## Os08g0513600 (Os08g0513600 protein) in Oryza sativa

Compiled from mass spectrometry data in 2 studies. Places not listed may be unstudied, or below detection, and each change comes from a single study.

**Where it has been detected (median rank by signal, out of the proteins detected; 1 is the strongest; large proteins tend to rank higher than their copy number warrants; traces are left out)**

seed [rank 2000 of 6000 (1 study)]
leaf [rank 3800 of 7700 (2 studies, 3500 to 4000)]

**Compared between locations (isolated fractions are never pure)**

seed vs leaf [Oryza sativa]: 2.1-fold higher (n=3)